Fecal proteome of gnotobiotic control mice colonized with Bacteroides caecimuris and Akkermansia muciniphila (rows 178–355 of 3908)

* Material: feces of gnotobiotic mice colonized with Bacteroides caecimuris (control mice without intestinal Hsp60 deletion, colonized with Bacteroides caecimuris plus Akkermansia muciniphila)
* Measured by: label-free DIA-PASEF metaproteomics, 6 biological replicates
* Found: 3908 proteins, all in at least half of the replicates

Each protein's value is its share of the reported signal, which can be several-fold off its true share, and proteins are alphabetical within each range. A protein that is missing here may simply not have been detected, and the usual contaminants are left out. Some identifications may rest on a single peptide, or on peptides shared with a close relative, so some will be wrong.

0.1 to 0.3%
Glycoside hydrolase (A4V03_00170) from Bacteroides caecimuris; Glycoside hydrolase 43 family protein (A4V03_00185) from Bacteroides caecimuris; Adhesin (A4V03_00230) from Bacteroides caecimuris; beta-N-acetylhexosaminidase (A4V03_00565) from Bacteroides caecimuris; Uncharacterized protein (A4V03_01275) from Bacteroides caecimuris; META domain-containing protein (A4V03_04520) from Bacteroides caecimuris; Minor fimbrium subunit Mfa1 C-terminal domain-containing protein (A4V03_09865) from Bacteroides caecimuris; DUF3078 domain-containing protein (A4V03_10010) from Bacteroides caecimuris; Uncharacterized protein (A4V03_10770) from Bacteroides caecimuris; Deoxyribonuclease HsdR (A4V03_10815) from Bacteroides caecimuris; Beta-xylanase (A4V03_12215) from Bacteroides caecimuris; Glutamate dehydrogenase (A4V03_13235) from Bacteroides caecimuris; DNA-binding response regulator (A4V03_13920) from Bacteroides caecimuris; Fumarate hydratase class I (A4V03_14265) from Bacteroides caecimuris; Large ribosomal subunit protein uL10 (A4V03_16385) from Bacteroides caecimuris; Porin family protein (A4V03_16495) from Bacteroides caecimuris; 1,3-beta-glucanase (A4V03_17895) from Bacteroides caecimuris; SusC/RagA family protein (A4V03_18045) from Bacteroides caecimuris; SusD-like N-terminal domain-containing protein (A4V03_18525) from Bacteroides caecimuris.
Rubrerythrin (Amuc_2072) from Akkermansia muciniphila; Sodium/potassium-transporting ATPase subunit beta-1 (Atp1b1) from Mus musculus; ATP synthase F(0) complex subunit C2, mitochondrial (Atp5mc2/Atp5mc3/Atp5mc1) from Mus musculus; Carbonic anhydrase 1 (Ca1) from Mus musculus; Chymotrypsin-like elastase family member 1 (Cela1) from Mus musculus; LL-diaminopimelate aminotransferase (dapL) from Bacteroides caecimuris; Elongation factor G (fusA) from Bacteroides caecimuris; Chaperonin GroEL (groEL) from Akkermansia muciniphila; Kallikrein 1-related peptidase b5 (Klk1b5/Klk1) from Mus musculus; Meprin A subunit alpha (Mep1a) from Mus musculus; Mucosal pentraxin (Mptx1) from Mus musculus; Ig lambda-1 chain C region (P01843) from Mus musculus; Pyrophosphate--fructose 6-phosphate 1-phosphotransferase (pfp) from Bacteroides caecimuris; Pancreatic lipase-related protein 2 (Pnliprp2) from Mus musculus; Large ribosomal subunit protein bL9 (rplI) from Bacteroides caecimuris; Large ribosomal subunit protein uL11 (rplK) from Bacteroides caecimuris; Large ribosomal subunit protein bL12 (rplL) from Bacteroides caecimuris; Large ribosomal subunit protein uL13 (rplM) from Bacteroides caecimuris; Large ribosomal subunit protein bL17 (rplQ) from Bacteroides caecimuris.
Large ribosomal subunit protein uL18 (rplR) from Bacteroides caecimuris; Large ribosomal subunit protein bL19 (rplS) from Bacteroides caecimuris; Small ribosomal subunit protein uS2 (rpsB) from Bacteroides caecimuris; Small ribosomal subunit protein uS4 (rpsD) from Bacteroides caecimuris; Small ribosomal subunit protein uS9 (rpsI) from Bacteroides caecimuris; Small ribosomal subunit protein uS19 (rpsS) from Akkermansia muciniphila; Trefoil factor 2 (Tff2) from Mus musculus; Trefoil factor 3 (Tff3) from Mus musculus; Valine--tRNA ligase (valS) from Bacteroides caecimuris.

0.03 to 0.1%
Carbohydrate-binding protein (A4V03_00200) from Bacteroides caecimuris; Beta-galactosidase (A4V03_00420) from Bacteroides caecimuris; Uncharacterized protein (A4V03_00745) from Bacteroides caecimuris; Endonuclease (A4V03_00920) from Bacteroides caecimuris; Nucleotidyltransferase (A4V03_01045) from Bacteroides caecimuris; SusC/RagA family TonB-linked outer membrane protein (A4V03_01260) from Bacteroides caecimuris; Branched-chain-amino-acid aminotransferase (A4V03_01450) from Bacteroides caecimuris; Alpha-mannosidase (A4V03_01720) from Bacteroides caecimuris; Alpha-glucosidase (A4V03_01745) from Bacteroides caecimuris; Uncharacterized protein (A4V03_01825) from Bacteroides caecimuris; Alpha-2-macroglobulin (A4V03_01985) from Bacteroides caecimuris; Uncharacterized protein (A4V03_02750) from Bacteroides caecimuris; Alpha-amylase (A4V03_02850) from Bacteroides caecimuris; Dipeptidyl-peptidase (A4V03_05955) from Bacteroides caecimuris; Anaerobic sulfatase maturase (A4V03_05965) from Bacteroides caecimuris; 3-methyl-2-oxobutanoate dehydrogenase subunit VorB (A4V03_06475) from Bacteroides caecimuris; non-reducing end alpha-L-arabinofuranosidase (A4V03_06510) from Bacteroides caecimuris; Aldose 1-epimerase (A4V03_06600) from Bacteroides caecimuris; OmpA family protein (A4V03_07125) from Bacteroides caecimuris; 3-phosphoglycerate dehydrogenase (A4V03_07230) from Bacteroides caecimuris; DUF3332 domain-containing protein (A4V03_08795) from Bacteroides caecimuris; NAD metabolism ATPase/kinase (A4V03_09240) from Bacteroides caecimuris; Outer membrane protein beta-barrel domain-containing protein (A4V03_09525) from Bacteroides caecimuris; Pyruvate, phosphate dikinase (A4V03_09580) from Bacteroides caecimuris; UDP-glucose 4-epimerase (A4V03_09800) from Bacteroides caecimuris.
Ammonium transporter (A4V03_10195) from Bacteroides caecimuris; 2-dehydro-3-deoxygluconokinase (A4V03_10300) from Bacteroides caecimuris; Alpha-glucan phosphorylase (A4V03_10515) from Bacteroides caecimuris; PhoH family protein (A4V03_10895) from Bacteroides caecimuris; Beta sliding clamp (A4V03_11020) from Bacteroides caecimuris; Aspartokinase (A4V03_11080) from Bacteroides caecimuris; YtxH domain-containing protein (A4V03_11165) from Bacteroides caecimuris; D-mannonate oxidoreductase (A4V03_11265) from Bacteroides caecimuris; MFS transporter (A4V03_12220) from Bacteroides caecimuris; Uncharacterized protein (A4V03_12255) from Bacteroides caecimuris; Propionyl-CoA carboxylase beta chain (A4V03_12425) from Bacteroides caecimuris; Carbohydrate kinase (A4V03_12620) from Bacteroides caecimuris; Aminopeptidase (A4V03_12660) from Bacteroides caecimuris; Protein FixA (A4V03_12690) from Bacteroides caecimuris; Electron transfer flavoprotein subunit alpha (A4V03_12695) from Bacteroides caecimuris; Acyl-CoA dehydrogenase (A4V03_12700) from Bacteroides caecimuris; O-acetylhomoserine aminocarboxypropyltransferase (A4V03_12990) from Bacteroides caecimuris; Biopolymer transporter ExbD (A4V03_13390) from Bacteroides caecimuris; Biopolymer transporter ExbD (A4V03_13395) from Bacteroides caecimuris; Peptidyl-prolyl cis-trans isomerase (A4V03_13525) from Bacteroides caecimuris; Phosphate-binding protein (A4V03_13565) from Bacteroides caecimuris; Lipid-binding hydrolase (A4V03_14290) from Bacteroides caecimuris; Chromosome segregation protein SMC (A4V03_14345) from Bacteroides caecimuris; Retaining alpha-galactosidase (A4V03_14780) from Bacteroides caecimuris; DUF5003 domain-containing protein (A4V03_15460) from Bacteroides caecimuris.
Transporter (A4V03_16130) from Bacteroides caecimuris; Six-hairpin glycosidase (A4V03_16165) from Bacteroides caecimuris; Cysteine synthase (A4V03_17920) from Bacteroides caecimuris; SusC/RagA family protein (A4V03_18100) from Bacteroides caecimuris; alpha-L-rhamnosidase (A4V03_18150) from Bacteroides caecimuris; Rubrerythrin (A4V03_18270) from Bacteroides caecimuris; Acetyl-CoA hydrolase (A4V03_18335) from Bacteroides caecimuris; Gluconate 5-dehydrogenase (A4V03_18500) from Bacteroides caecimuris; Substrate import-associated zinc metallohydrolase lipoprotein (A4V03_18520) from Bacteroides caecimuris; Uncharacterized protein (A4V03_18915) from Bacteroides caecimuris; Beta-galactosidase (A4V03_19800) from Bacteroides caecimuris; Arabinan endo-1,5-alpha-L-arabinosidase (A4V03_19820) from Bacteroides caecimuris; Aldose 1-epimerase (A4V03_19840) from Bacteroides caecimuris; DUF5689 domain-containing protein (A4V03_20040) from Bacteroides caecimuris; Collagen-binding protein (A4V03_20045) from Bacteroides caecimuris; ATP-dependent translocase ABCB1 (Abcb1a) from Mus musculus; Adenosylhomocysteinase (ahcY) from Bacteroides caecimuris; Albumin (Alb) from Mus musculus; Uncharacterized protein (Amuc_1412) from Akkermansia muciniphila; TonB-dependent receptor (Amuc_1684) from Akkermansia muciniphila; Dihydrodipicolinate synthetase (Amuc_1946) from Akkermansia muciniphila; Alpha-amylase 1 (Amy1/Amy2a5) from Mus musculus; Annexin A11 (Anxa11) from Mus musculus; Annexin A13 (Anxa13) from Mus musculus; Annexin A2 (Anxa2) from Mus musculus.
Aquaporin-8 (Aqp8) from Mus musculus; Cell adhesion molecule CEACAM1 (Ceacam1) from Mus musculus; Acylcarnitine hydrolase (Ces2c) from Mus musculus; Creatine kinase U-type, mitochondrial (Ckmt1) from Mus musculus; Cathepsin S (Ctss) from Mus musculus; Cubilin (Cubn) from Mus musculus; Chaperone protein DnaK (dnaK) from Bacteroides caecimuris; Aspartyl aminopeptidase (Dnpep) from Mus musculus; 3-oxoacyl-[acyl-carrier-protein] reductase (fabG) from Bacteroides caecimuris; Flotillin-like protein FloA (floA) from Bacteroides caecimuris; Ferritin heavy chain (Fth1) from Mus musculus; Serine hydroxymethyltransferase (glyA) from Bacteroides caecimuris; Cell surface A33 antigen (Gpa33) from Mus musculus; Transcription elongation factor GreA (greA) from Bacteroides caecimuris; Co-chaperonin GroES (groES) from Bacteroides caecimuris; Inosine-5'-monophosphate dehydrogenase (guaB) from Bacteroides caecimuris; DNA gyrase subunit A (gyrA) from Bacteroides caecimuris; Histone H4 (H4c1) from Mus musculus; Immunoglobulin kappa variable 5-48 (Igkv5-48) from Mus musculus; Immunoglobulin kappa chain variable 6-17 (Igkv6-17) from Mus musculus; Multifunctional fusion protein (lpxC) from Bacteroides caecimuris; Mucin-13 (Muc13) from Mus musculus; Na(+)-translocating NADH-quinone reductase subunit A (nqrA) from Bacteroides caecimuris; Na(+)-translocating NADH-quinone reductase subunit F (nqrF) from Bacteroides caecimuris; Odorant-binding protein 1a (Obp1a) from Mus musculus.
Odorant-binding protein 1b (Obp1b) from Mus musculus; Ig kappa chain V-III region PC 3741/TEPC 111 (P01660) from Mus musculus; Ig kappa chain V-IV region S107B (P01680) from Mus musculus; Glucose-6-phosphate isomerase (pgi) from Bacteroides caecimuris; Peptidoglycan recognition protein 1 (Pglyrp1) from Mus musculus; Phospholipid scramblase 1 (Plscr1) from Mus musculus; Polyribonucleotide nucleotidyltransferase (pnp) from Bacteroides caecimuris; Bifunctional purine biosynthesis protein PurH (purH) from Bacteroides caecimuris; Phosphoribosylformylglycinamidine synthase (purL) from Bacteroides caecimuris; Orotidine 5'-phosphate decarboxylase (pyrF) from Bacteroides caecimuris; Ribosomal subunit interface protein (raiA) from Bacteroides caecimuris; L-rhamnose isomerase (rhaA) from Bacteroides caecimuris; Large ribosomal subunit protein uL5 (rplE) from Bacteroides caecimuris; Large ribosomal subunit protein uL6 (rplF) from Akkermansia muciniphila; Large ribosomal subunit protein uL14 (rplN) from Bacteroides caecimuris; Large ribosomal subunit protein bL21 (rplU) from Bacteroides caecimuris; Large ribosomal subunit protein uL24 (rplX) from Bacteroides caecimuris; DNA-directed RNA polymerase subunit beta' (rpoC) from Bacteroides caecimuris; Small ribosomal subunit protein uS12 (rpsL) from Bacteroides caecimuris; Small ribosomal subunit protein uS14 (rpsN) from Bacteroides caecimuris; Small ribosomal subunit protein uS17 (rpsQ) from Bacteroides caecimuris; Alpha-1-antitrypsin 1-1 (Serpina1a/Serpina1b/Serpina1c/…) from Mus musculus; Leukocyte elastase inhibitor A (Serpinb1a) from Mus musculus; Solute carrier family 15 member 1 (Slc15a1) from Mus musculus; Amino acid transporter heavy chain SLC3A1 (Slc3a1) from Mus musculus.
Choline transporter-like protein 4 (Slc44a4) from Mus musculus; Acid sphingomyelinase-like phosphodiesterase 3b (Smpdl3b) from Mus musculus; Trehalase (Treh) from Mus musculus; Elongation factor Ts (tsf) from Bacteroides caecimuris; Thioredoxin (Txn) from Mus musculus; Uracil-DNA glycosylase (ung) from Bacteroides caecimuris.